== DUF3306 domain-containing protein (BP1469) in Bordetella pertussis ==

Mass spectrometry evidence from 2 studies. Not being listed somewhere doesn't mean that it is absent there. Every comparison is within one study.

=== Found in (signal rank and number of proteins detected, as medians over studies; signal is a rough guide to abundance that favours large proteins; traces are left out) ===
* cultured cells; rank 1600 of 2300 (1 study)

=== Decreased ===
* hfq deletion vs wild type, both in iron-replete medium — Bordetella pertussis Tohama I cultured in Steiner-Scholte medium — quantified only in WT iron-replete (n=4)
* iron-depleted vs iron-replete medium, wild type — Bordetella pertussis Tohama I cultured in Steiner-Scholte medium — quantified only in WT iron-replete (n=4)